**Homo sapiens SLC2A12 (Solute carrier family 2, facilitated glucose transporter member 12)**

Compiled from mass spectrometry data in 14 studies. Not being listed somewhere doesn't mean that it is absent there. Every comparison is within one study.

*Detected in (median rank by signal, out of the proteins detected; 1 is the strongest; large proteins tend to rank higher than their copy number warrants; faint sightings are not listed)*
glioblastoma cells  no. 5800 of 8700 (2 studies, 4700 to 6800)

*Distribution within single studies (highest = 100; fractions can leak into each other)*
fractions of neural stem cells: nucleus 100, whole 57, cytosol 26

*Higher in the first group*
human A431 epidermoid carcinoma cells; gefitinib (48 h) vs untreated, both with control siRNA: 1.7× (n=3)
cultured human cells (FamB set); Torin vs DMSO: 2× (n=4)
embryoid bodies differentiated from human H9 embryonic stem cells vs human H9 embryonic stem cells; embryoid body differentiation vs undifferentiated stem cells: 1.4× (n=3)
embryoid bodies differentiated from human HS980 embryonic stem cells vs human HS980 embryonic stem cells; embryoid body differentiation vs undifferentiated stem cells: 1.3× (n=3)
proliferative early-passage human IMR90 lung fibroblasts; DMAG-17 (3 days) vs untreated: 2.2× (n=3)
human MIA PaCa-2 pancreatic cancer cells; JPH203 plus MK-2206 vs JPH203 alone: 2.1× (n=3)
human PANC-1 pancreatic cancer cells; RMC-7977 (168 h) vs DMSO: 4.1× (n=3)
human PaTu-8902 pancreatic cancer cells; 500 nM brequinar (7 days) vs DMSO: 1.6× (n=3)

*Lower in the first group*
human HEK cells with inducible His-tagged SPG7; doxycycline-induced SPG7 E409Q vs uninduced (DMSO): 2.1× (n=5)
NP-40-soluble fraction of human IMR90 lung fibroblasts; replicative senescent vs proliferative: 1.8× (n=4)
human IMR90 lung fibroblasts; replicative senescent vs proliferative cells: 1.7× (n=4)
human IMR90 lung fibroblasts; replicative senescence vs proliferative, both treated with 8 uM Bortezomib for 4 h: quantified only in Prolif. + Bortezomib (n=4)
human U251 glioblastoma cells under continuous temozolomide treatment; temozolomide for 3 days vs untreated: 2× (n=5)
human U251 glioblastoma cells under continuous temozolomide treatment; temozolomide for 10 days vs untreated: 1.6× (n=5)

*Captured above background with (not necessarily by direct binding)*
cell surface of human 293T cells; biotinylated glycoproteins vs non-biotinylated background, parental cells: quantified only in PAR surface (n=4)

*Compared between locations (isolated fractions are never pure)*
human neural stem cells; nucleus vs whole cell input: 1.5× higher (n=4)
human neural stem cells; nucleus vs cytosol: 3.9× higher (n=4)

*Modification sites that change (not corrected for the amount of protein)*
S244 phosphorylation (Q8TD20): human pancreatic ductal adenocarcinoma cells; copanlisib (24 h) vs vehicle control (24 h): 2.7× lower (n=3)
S244 phosphorylation (Q8TD20): human pancreatic ductal adenocarcinoma cells; copanlisib plus subasumstat (24 h) vs vehicle control (24 h): 2.5× lower (n=3)